## RHTO_00857, Histone H2B, Rhodotorula toruloides [M7XQS8]

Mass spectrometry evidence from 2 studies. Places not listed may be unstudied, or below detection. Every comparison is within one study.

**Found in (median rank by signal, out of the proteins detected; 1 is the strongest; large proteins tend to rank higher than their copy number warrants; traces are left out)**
• cultured cells; no. 63 of 2600 (2 studies, 3 to 120)

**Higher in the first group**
• 120 h stationary phase vs 48 h exponential phase — Rhodotorula toruloides cells grown on xylose in batch bioreactors — 2.2× (n=3)
• 168 h late stationary phase vs 48 h exponential phase — Rhodotorula toruloides cells grown on xylose in batch bioreactors — 2.3× (n=3)